LOC100280729, Fasciclin-like arabinogalactan protein 2, Zea mays

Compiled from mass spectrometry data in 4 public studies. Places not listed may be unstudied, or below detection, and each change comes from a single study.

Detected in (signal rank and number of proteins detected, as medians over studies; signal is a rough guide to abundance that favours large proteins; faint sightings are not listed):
* leaf [no. 210 of 1500 (1 study)]
* root [no. 530 of 1100 (2 studies, 350 to 710)]
* root (Zea mays with Herbaspirillum seropedicae) [no. 580 of 1000 (1 study)]

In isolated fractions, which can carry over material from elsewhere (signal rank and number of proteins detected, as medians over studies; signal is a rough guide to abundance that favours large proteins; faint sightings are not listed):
* leaf, depleted of abundant proteins [no. 500 of 2100 (1 study)]

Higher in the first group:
* RuBisCO-depleted leaf extracts of maize inbred B73 | drought (10 days) vs well-watered, in inbred B73 | 1.8× (n=3)

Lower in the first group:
* leaves of popcorn maize seedlings of the osmotic-tolerant inbred line 1824-2 | PEG osmotic stress vs control in tolerant line | 3.8× (n=3)
* leaves of popcorn maize seedlings of the osmotic-sensitive inbred line 1877-3 | PEG osmotic stress vs control in sensitive line | 1.6× (n=3)
* roots of maize seedlings (var. Dekalb 7815) grown in CaCl2 solution | Herbaspirillum seropedicae HRC54 inoculation vs uninoculated | 1.8× (n=3)